Title: recN DNA repair protein RecN, Streptomyces coelicolor

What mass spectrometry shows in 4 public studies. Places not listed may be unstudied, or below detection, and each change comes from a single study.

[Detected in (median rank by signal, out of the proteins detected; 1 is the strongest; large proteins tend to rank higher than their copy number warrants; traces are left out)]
* cultured cells: no. 900 of 1900 (4 studies, 570 to 1300)

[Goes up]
* strain 2H1I vs wild type — Streptomyces coelicolor colonies grown on SFM agar — 5-fold (n=3)
* strain 9H1A vs wild type — Streptomyces coelicolor colonies grown on SFM agar — 6.1-fold (n=3)
* strain 9H1B vs wild type — Streptomyces coelicolor colonies grown on SFM agar — 1.6-fold (n=3)